## ANKRD29, Ankyrin repeat domain-containing protein 29 in Homo sapiens [Q8N6D5]

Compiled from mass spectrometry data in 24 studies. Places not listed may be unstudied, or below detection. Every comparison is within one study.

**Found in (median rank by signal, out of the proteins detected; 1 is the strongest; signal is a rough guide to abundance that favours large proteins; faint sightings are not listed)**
appendix; rank 820 of 2000 (1 study)
parietal cortex; rank 1400 of 3700 (1 study)
heart left ventricle; rank 1900 of 5500 (1 study)
occipital cortex; rank 1600 of 3800 (1 study)
frontal cortex; rank 2000 of 5300 (2 studies, 1700 to 2300)
brainstem; rank 2000 of 4000 (1 study)
tonsil; rank 1500 of 2200 (1 study)
temporal cortex; rank 2400 of 4800 (2 studies, 2200 to 2500)
hippocampus; rank 2400 of 5000 (2 studies, 2300 to 2600)
sensorimotor cortex; rank 2000 of 3200 (1 study)
prefrontal cortex; rank 3400 of 8500 (1 study)
white matter; rank 3100 of 6900 (1 study)
substantia nigra; rank 2700 of 5200 (1 study)
olfactory bulb; rank 2200 of 3300 (1 study)
CA1 region of hippocampus; rank 2800 of 5300 (1 study)
motor cortex; rank 2100 of 3000 (1 study)
K562 cells; rank 3500 of 7500 (3 studies, 1500 to 4000)
HAP1 cells; rank 3500 of 7200 (2 studies, 2000 to 5000)
entorhinal cortex; rank 3000 of 4800 (1 study)
perirhinal cortex; rank 3000 of 4900 (1 study)
cerebral cortex; rank 3700 of 6100 (2 studies, 3100 to 4200)

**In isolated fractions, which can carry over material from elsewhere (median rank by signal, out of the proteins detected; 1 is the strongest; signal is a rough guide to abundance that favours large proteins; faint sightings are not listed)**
cerebral cortex, synaptoneurosomes; rank 1600 of 5400 (1 study)

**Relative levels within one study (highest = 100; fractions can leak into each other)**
K562 cells 100, NCI-H1975 cells 57, NCI-H2030 cells 45

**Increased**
human UM-Chor1 chordoma cells expressing Cas9 | TBXT-inhibiting DARPin D4 vs control DARPin E3_5, both with non-targeting sgRNA | 3-fold (n=3)
human UM-Chor1 chordoma cells expressing Cas9 | TBXT-inhibiting DARPin D4 vs control DARPin E3_5, both with IGFBP3 knockout | 1.8-fold (n=3)

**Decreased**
human induced pluripotent stem cells 201B7 vs human dermal fibroblasts HDF1388 in culture | iPSC 201B7 vs parental dermal fibroblasts | quantified only in Fibroblasts (n=3)
left ventricular myocardial tissue of human adults | aortic valve stenosis vs mitral valve regurgitation | 16-fold (n=17)